mtm-3 Phosphatidylinositol-3,5-bisphosphate 3-phosphatase MTMR3, Caenorhabditis elegans [Q22712]

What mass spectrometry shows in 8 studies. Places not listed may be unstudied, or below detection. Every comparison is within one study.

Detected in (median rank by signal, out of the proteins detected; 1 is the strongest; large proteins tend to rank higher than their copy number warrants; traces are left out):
* embryo  #680 of 1900 (1 study)
* young adult  #2400 of 5400 (1 study)
* whole animal  #3400 of 6000 (1 study)
* whole organism  #3200 of 5200 (2 studies, 3000 to 3400)
* whole body  #3500 of 5200 (2 studies, 3300 to 3700)

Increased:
* whole Caenorhabditis elegans worms; ufd-3 mutant vs wild type: 1.6× (n=3)
* whole adult C. elegans worms; day 15 vs day 1 of adulthood, wild type: 3.9× (n=4)

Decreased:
* whole adult C. elegans worms; daf-2(e1370) vs wild type, both at day 15 of adulthood: 3.5× (n=4)